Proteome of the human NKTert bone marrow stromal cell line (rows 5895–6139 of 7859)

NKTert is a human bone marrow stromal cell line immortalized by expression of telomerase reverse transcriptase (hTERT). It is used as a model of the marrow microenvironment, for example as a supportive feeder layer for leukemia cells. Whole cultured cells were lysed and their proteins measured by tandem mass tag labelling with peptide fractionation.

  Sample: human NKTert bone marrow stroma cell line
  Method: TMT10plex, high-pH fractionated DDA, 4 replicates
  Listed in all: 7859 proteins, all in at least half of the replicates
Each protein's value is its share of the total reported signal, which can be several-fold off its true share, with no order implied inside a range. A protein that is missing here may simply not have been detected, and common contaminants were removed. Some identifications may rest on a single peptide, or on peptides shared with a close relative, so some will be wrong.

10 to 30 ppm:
A0A087WY67 (Glutathione S-transferase theta-2); ABI2 (Abl interactor 2) [A0A0C4DG21]; ABL2 (Tyrosine-protein kinase ABL2) [P42684]; AES (Amino-terminal enhancer of split) [K7ELE3]; AK6 (Adenylate kinase isoenzyme 6) [A0A087WVD7]; AKR1C1 (Aldo-keto reductase family 1 member C1) [A0A0A0MT30]; ALOXE3 (Arachidonate lipoxygenase 3, isoform CRA_a) [J3KPH2]; APH1B (Gamma-secretase subunit APH-1B) [Q8WW43]; ARID4A (AT-rich interactive domain-containing protein 4A) [P29374]; ARRDC1 (Arrestin domain-containing protein 1) [Q5T370]; ASB6 (Ankyrin repeat and SOCS box protein 6) [F6TX30]; ATG4B (Cysteine protease ATG4B) [C9JIK8]; ATG9B (Autophagy-related protein 9B) [Q674R7]; ATP2B2 (Plasma membrane calcium-transporting ATPase 2) [H0Y7S3]; ATP5MJ (6.8 kDa mitochondrial proteolipid) [A0A0A0MTQ5]; ATP9A (Phospholipid-transporting ATPase) [A0A0A0MR22]; ATRAID (All-trans retinoic acid-induced differentiation factor) [C9JA62]; BANP (Protein BANP) [Q8N9N5]; BBS1 (Bardet-Biedl syndrome 1 protein) [E9PMB7].
BCHE (Cholinesterase) [P06276]; BCKDK ([3-methyl-2-oxobutanoate dehydrogenase [lipoamide]] kinase, mitochondrial) [H3BS02]; BCL7A (B-cell CLL/lymphoma 7 protein family member A) [Q4VC05]; BICC1 (Protein bicaudal C homolog 1) [Q9H694]; BICD1 (BICD1 protein) [A8MVZ6]; BNIP3 (BCL2/adenovirus E1B 19 kDa protein-interacting protein 3) [A0A0J9YW18]; BPGM (Bisphosphoglycerate mutase) [P07738]; BTG3 (Protein BTG3) [A0A0G2JRS5]; C16ORF13 (UPF0585 protein C16orf13) [A0A087WYU2]; C6ORF10 (Testis expressed basic protein 1) [A0A087WYQ2]; CBX6 (Chromobox protein homolog 6) [B0QXZ6]; CCDC186 (Coiled-coil domain-containing protein 186) [Q7Z3E2]; CCNL2 (Cyclin-L2) [Q96S94]; CDC25B (M-phase inducer phosphatase 2) [B4DIG0]; CDKL5 (Cyclin-dependent kinase-like 5) [O76039]; CDKN2A (Cyclin-dependent kinase inhibitor 2A) [P42771]; CEP112 (Centrosomal protein of 112 kDa) [F5GYE8]; CHFR (E3 ubiquitin-protein ligase CHFR) [Q96EP1]; CIC (Protein capicua homolog) [I3L2J0].
CINP (Cyclin-dependent kinase 2-interacting protein) [H0YN33]; CLK3 (Dual specificity protein kinase CLK3) [P49761]; CLTCL1 (Clathrin heavy chain 2) [P53675]; COL5A2 (Collagen alpha-2(V) chain) [P05997]; COLGALT2 (Procollagen galactosyltransferase 2) [Q5SXQ3]; COX15 (Heme A synthase COX15) [Q7KZN9]; COX8A (Cytochrome c oxidase subunit 8A, mitochondrial) [P10176]; CPEB4 (CPEB4 protein) [B7ZLQ8]; CSRP2BP (Cysteine-rich protein 2-binding protein) [A0A075B6H4]; CTSC (Dipeptidyl peptidase 1) [P53634]; CYP2U1 (Cytochrome P450 2U1) [Q7Z449]; DEGS1 (Sphingolipid delta(4)-desaturase DES1) [O15121]; DENND1A (DENN domain-containing protein 1A) [Q8TEH3]; DERL1 (Derlin-1) [Q9BUN8]; DHCR24 (Delta(24)-sterol reductase) [Q15392]; DHRSX (Dehydrogenase/reductase SDR family member on chromosome X) [C9JB06]; DHTKD1 (2-oxoadipate dehydrogenase complex component E1) [Q96HY7]; DNAAF2 (Protein kintoun) [Q9NVR5]; DNASE2 (Deoxyribonuclease-2-alpha) [O00115].
DUOX1 (Dual oxidase 1) [Q9NRD9]; EBF1 (Transcription factor COE1) [E5RFQ1]; EFCAB14 (EF-hand calcium-binding domain-containing protein 14) [O75071]; EIF1AY (Eukaryotic translation initiation factor 1A, Y-chromosomal) [O14602]; ELF2 (ETS-related transcription factor Elf-2) [Q15723]; ENDOG (Endonuclease G, mitochondrial) [Q14249]; EPPK1 (Epiplakin) [A0A075B730]; ERICH1 (Glutamate-rich protein 1) [E5RHA3]; EZH1 (Histone-lysine N-methyltransferase EZH1) [A0A0A0MSY9]; F8A1 (40-kDa huntingtin-associated protein) [P23610]; FAM69A (Protein FAM69A) [A0A087WZ97]; FAM76B (Protein FAM76B) [F5GX09]; FBLN1 (Fibulin-1) [P23142]; FEM1B (Protein fem-1 homolog B) [Q9UK73]; FER1L4 (Fer-1-like protein 4) [A9Z1Z3]; FIGNL1 (Fidgetin-like protein 1) [Q6PIW4]; FITM2 (Acyl-coenzyme A diphosphatase FITM2) [Q8N6M3]; G6PC3 (Glucose-6-phosphatase 3) [Q9BUM1]; GALNT14 (Polypeptide N-acetylgalactosaminyltransferase 14) [Q96FL9].
GBP3 (Guanylate-binding protein 3) [Q9H0R5]; GDE1 (Glycerophosphodiester phosphodiesterase 1) [Q9NZC3]; GON7 (EKC/KEOPS complex subunit GON7) [Q9BXV9]; GPR143 (G-protein coupled receptor 143) [P51810]; GPR176 (G-protein coupled receptor 176) [Q14439]; GUSB (Beta-glucuronidase) [P08236]; HAUS4 (HAUS augmin-like complex subunit 4) [Q9H6D7]; HERPUD1 (Homocysteine-responsive endoplasmic reticulum-resident ubiquitin-like domain member 1 protein) [Q15011]; HGH1 (Protein HGH1 homolog) [Q9BTY7]; HINT3 (Adenosine 5'-monophosphoramidase HINT3) [Q9NQE9]; HSF2 (Heat shock factor protein 2) [Q03933]; IL17RA (Interleukin-17 receptor A) [Q96F46]; INPP5K (Inositol polyphosphate 5-phosphatase K) [C9JZB0]; IRS1 (Insulin receptor substrate 1) [P35568]; IRS2 (Insulin receptor substrate 2) [Q9Y4H2]; ISCA2 (Iron-sulfur cluster assembly 2 homolog, mitochondrial) [Q86U28]; ISOC2 (Isochorismatase domain-containing protein 2) [K7EKW4]; JADE1 (Protein Jade-1) [Q6IE81]; KAT5 (Histone acetyltransferase KAT5) [Q92993].
KCNAB2 (Voltage-gated potassium channel subunit beta-2) [Q13303]; KLHL9 (Kelch-like protein 9) [Q9P2J3]; LAMTOR4 (Ragulator complex protein LAMTOR4) [A0A087WV46]; LDHAL6A (L-lactate dehydrogenase) [A0A087WUM2]; LDLRAP1 (Low density lipoprotein receptor adapter protein 1) [Q5SW96]; LETMD1 (LETM1 domain-containing protein 1) [F8VP71]; LGALSL (Galectin-related protein) [Q3ZCW2]; LIX1L (LIX1-like protein) [Q8IVB5]; LPIN2 (Phosphatidate phosphatase LPIN2) [Q92539]; LYN (Tyrosine-protein kinase Lyn) [P07948]; LYSMD3 (LysM and putative peptidoglycan-binding domain-containing protein 3) [Q7Z3D4]; MAP2K5 (Dual specificity mitogen-activated protein kinase kinase 5) [Q13163]; MAPDA (N6-Methyl-AMP deaminase) [Q6DHV7]; MAPK12 (Mitogen-activated protein kinase) [B5MDL5]; MARCHF8 (E3 ubiquitin-protein ligase MARCHF8) [Q5T0T0]; MBIP (MAP3K12-binding inhibitory protein 1) [Q9NS73]; MCC (Colorectal mutant cancer protein) [P23508]; MCUR1 (Mitochondrial calcium uniporter regulator 1) [Q96AQ8]; MED13 (Mediator of RNA polymerase II transcription subunit 13) [Q9UHV7].
MED28 (Mediator of RNA polymerase II transcription subunit 28) [A0A087X0M1]; METTL1 (tRNA (guanine-N(7)-)-methyltransferase) [Q9UBP6]; MGAT4B (Alpha-1,3-mannosyl-glycoprotein 4-beta-N-acetylglucosaminyltransferase B) [Q9UQ53]; MMAA (MMAA protein) [Q495G5]; MON1B (Vacuolar fusion protein MON1 homolog B) [Q7L1V2]; MRPL23 (39S ribosomal protein L23, mitochondrial) [A6NJD9]; MRPL34 (39S ribosomal protein L34, mitochondrial) [M0R226]; MRPS11 (Small ribosomal subunit protein uS11m) [P82912]; MTMR10 (Myotubularin-related protein 10) [Q9NXD2]; MTMR3 (Phosphatidylinositol-3,5-bisphosphate 3-phosphatase MTMR3) [Q13615]; MTX3 (Metaxin-3) [Q5HYI7]; MYADM (Myeloid-associated differentiation marker) [C9J5M0]; NAALADL2 (Inactive N-acetylated-alpha-linked acidic dipeptidase-like protein 2) [A0A087WW67]; NDST1 (Bifunctional heparan sulfate N-deacetylase/N-sulfotransferase 1) [P52848]; NKAPD1 (Uncharacterized protein NKAPD1) [Q6ZUT1]; NME3 (Nucleoside diphosphate kinase 3) [Q13232]; NOTCH3 (Neurogenic locus notch homolog protein 3) [Q9UM47]; NRF1 (Nuclear respiratory factor 1) [Q16656]; NT5C3B (7-methylguanosine phosphate-specific 5'-nucleotidase) [Q969T7].
OSCP1 (Protein OSCP1) [C9JF58]; P4HTM (Transmembrane prolyl 4-hydroxylase) [Q9NXG6]; PDE1C (Phosphodiesterase) [A0A0A0MS69]; PDGFRA (Platelet-derived growth factor receptor alpha) [P16234]; PHF20L1 (PHD finger protein 20-like protein 1) [A0A0A0MQS0]; PIAS4 (E3 SUMO-protein ligase PIAS4) [Q8N2W9]; PIK3CD (Phosphatidylinositol 4,5-bisphosphate 3-kinase catalytic subunit delta isoform) [F8W9P4]; PINX1 (PIN2/TERF1-interacting telomerase inhibitor 1) [Q96BK5]; PISD (Phosphatidylserine decarboxylase proenzyme, mitochondrial) [H0Y7P7]; PITPNC1 (Cytoplasmic phosphatidylinositol transfer protein 1) [A0A0C4DGP0]; PJA2 (E3 ubiquitin-protein ligase Praja-2) [O43164]; PLAU (Urokinase-type plasminogen activator) [P00749]; PLEKHB2 (Pleckstrin homology domain-containing family B member 2) [A0A0A0MSE9]; PLEKHO1 (Pleckstrin homology domain-containing family O member 1) [Q53GL0]; PNPLA4 (Patatin-like phospholipase domain-containing protein 4) [P41247]; POLR1D (DNA-directed RNA polymerases I and III subunit RPAC2) [Q9Y2S0]; POLR2F (DNA-directed RNA polymerases I, II, and III subunit RPABC2) [B0QYL8]; POLR2I (DNA-directed RNA polymerase II subunit RPB9) [P36954]; POLR2J3 (DNA-directed RNA polymerase II subunit RPB11-b2) [A0A0B4J2F8].
POLR3H (DNA-directed RNA polymerase III subunit RPC8) [Q9Y535]; PPP2CB (Serine/threonine-protein phosphatase 2A catalytic subunit beta isoform) [P62714]; PPP2R3C (Serine/threonine-protein phosphatase 2A regulatory subunit B'' subunit gamma) [A0A0C4DGK2]; PPP6R2 (Serine/threonine-protein phosphatase 6 regulatory subunit 2) [O75170]; PROCR (Endothelial protein C receptor) [A0A0U1RQQ4]; PRXL2A (Peroxiredoxin-like 2A) [Q9BRX8]; PTDSS2 (Phosphatidylserine synthase 2) [Q9BVG9]; PTP4A1 (Protein tyrosine phosphatase type IVA 1) [Q93096]; PTPRJ (Receptor-type tyrosine-protein phosphatase eta) [Q12913]; PUDP (Pseudouridine-5'-phosphatase) [E7EVH9]; PUS3 (tRNA pseudouridine(38/39) synthase) [Q9BZE2]; RAB28 (Ras-related protein Rab-28) [P51157]; RAB29 (Ras-related protein Rab-7L1) [O14966]; RAB2B (Ras-related protein Rab-2B) [Q8WUD1]; RABAC1 (Prenylated Rab acceptor protein 1) [M0R3D4]; RABL2A (Rab-like protein 2A) [Q9UBK7]; RAD51C (DNA repair protein RAD51 homolog 3) [J3QKK3]; RAP1A (Ras-related protein Rap-1A) [P62834]; RBFA (Putative ribosome-binding factor A, mitochondrial) [Q8N0V3].
RERE (Arginine-glutamic acid dipeptide repeats protein) [Q9P2R6]; RHBDD3 (Rhomboid domain-containing protein 3) [Q9Y3P4]; RHOB (Rho-related GTP-binding protein RhoB) [P62745]; RMDN2 (Regulator of microtubule dynamics protein 2) [Q96LZ7]; RMI2 (RecQ-mediated genome instability protein 2) [Q96E14]; RNF126 (E3 ubiquitin-protein ligase RNF126) [K7EIY6]; RNF14 (E3 ubiquitin-protein ligase RNF14) [Q9UBS8]; RPL26L1 (Ribosomal protein uL24-like) [Q9UNX3]; RPLP1 (Large ribosomal subunit protein P1) [P05386]; RXRA (Retinoic acid receptor RXR-alpha) [P19793]; SAT2 (Diamine acetyltransferase 2) [I3L0W4]; SC5D (Lathosterol oxidase) [O75845]; SERP1 (Stress-associated endoplasmic reticulum protein 1) [C9JUH5]; SH3BP5L (SH3 domain-binding protein 5-like) [Q7L8J4]; SKA3 (Spindle and kinetochore-associated protein 3) [Q8IX90]; SLC16A2 (Monocarboxylate transporter 8) [P36021]; SLC19A1 (Reduced folate transporter) [P41440]; SLC52A2 (Solute carrier family 52, riboflavin transporter, member 2) [E9PKE4]; SLC6A6 (Transporter) [A0A087WY96].
SLC9A7 (Sodium/hydrogen exchanger) [A0A087WXD1]; SMG5 (Nonsense-mediated mRNA decay factor SMG5) [Q9UPR3]; SNTA1 (Alpha-1-syntrophin) [Q13424]; SNX11 (Sorting nexin-11) [Q9Y5W9]; SNX24 (Sorting nexin-24) [A8MXB7]; SNX29 (Sorting nexin-29) [Q8TEQ0]; SNX30 (Sorting nexin-30) [Q5VWJ9]; SORBS2 (Sorbin and SH3 domain-containing protein 2) [O94875]; SPEG (Striated muscle preferentially expressed protein kinase) [Q15772]; SPHK1 (Sphingosine kinase 1) [Q9NYA1]; SQLE (Squalene monooxygenase) [Q14534]; SSSCA1 (Sjoegren syndrome/scleroderma autoantigen 1) [H0YEB6]; STK38L (Serine/threonine-protein kinase 38-like) [Q9Y2H1]; TAF7 (Transcription initiation factor TFIID subunit 7) [Q15545]; TCF3 (Transcription factor E2-alpha) [P15923]; TEPSIN (AP-4 complex accessory subunit Tepsin) [Q96N21]; TFAP4 (Transcription factor AP-4) [Q01664]; TGFB1 (Transforming growth factor beta-1 proprotein) [P01137]; TIMM22 (Mitochondrial import inner membrane translocase subunit Tim22) [Q9Y584].
TIPIN (TIMELESS-interacting protein) [H3BU04]; TMCC3 (Transmembrane and coiled-coil domain family 3, isoform CRA_c) [G3V207]; TMEM205 (Transmembrane protein 205) [K7ELQ9]; TMEM35B (Transmembrane protein 35B) [Q8NCS4]; TMEM55A (Type 2 phosphatidylinositol 4,5-bisphosphate 4-phosphatase) [E5RFT4]; TMEM63A (Mechanosensitive cation channel TMEM63A) [O94886]; TMUB1 (Transmembrane and ubiquitin-like domain-containing protein 1) [C9JCW7]; TNRC6A (Trinucleotide repeat-containing gene 6A protein) [Q8NDV7]; TOM1L1 (TOM1-like protein 1) [I3L4I4]; TPRKB (EKC/KEOPS complex subunit TPRKB) [Q9Y3C4]; TRAPPC6B (Trafficking protein particle complex subunit 6B) [Q86SZ2]; TRIAP1 (TP53-regulated inhibitor of apoptosis 1) [O43715]; TRIM13 (E3 ubiquitin-protein ligase TRIM13) [O60858]; TRIM68 (E3 ubiquitin-protein ligase TRIM68) [E9PP83]; TSC22D1 (TSC22 domain family protein 1) [Q15714]; TSEN54 (tRNA-splicing endonuclease subunit Sen54) [Q7Z6J9]; TSSK3 (Testis-specific serine/threonine-protein kinase 3) [Q96PN8]; TTLL5 (Tubulin polyglutamylase TTLL5) [Q6EMB2]; TUBE1 (Tubulin epsilon chain) [Q9UJT0].
TUBG1 (Tubulin gamma-1 chain) [P23258]; TYW1 (S-adenosyl-L-methionine-dependent tRNA 4-demethylwyosine synthase TYW1) [Q9NV66]; UNC80 (Protein unc-80 homolog) [Q8N2C7]; USP45 (Ubiquitin carboxyl-terminal hydrolase 45) [E2QRF0]; WASF1 (Actin-binding protein WASF1) [Q92558]; XPA (DNA repair protein-complementing XP-A cells) [F2Z2T2]; YBEY (Endoribonuclease YbeY) [P58557]; ZBTB1 (Zinc finger and BTB domain-containing protein 1) [Q9Y2K1]; ZC3H12C (Probable ribonuclease ZC3H12C) [Q9C0D7]; ZFP36L1 (Zinc finger protein 36, C3H1 type-like 1) [G3V2D5]; ZFTRAF1 (Zinc finger TRAF-type-containing protein 1) [P0DTL6]; ZNF214 (Zinc finger protein 214) [Q9UL59]; ZNF280D (Zinc finger protein 280D) [Q6N043]; ZNF614 (Zinc finger protein 614) [Q8N883]; ZNF644 (Zinc finger protein 644) [Q9H582]; ZNF789 (Zinc finger protein 789) [Q5FWF6]; ZNF85 (Zinc finger protein 85) [M0R1W3].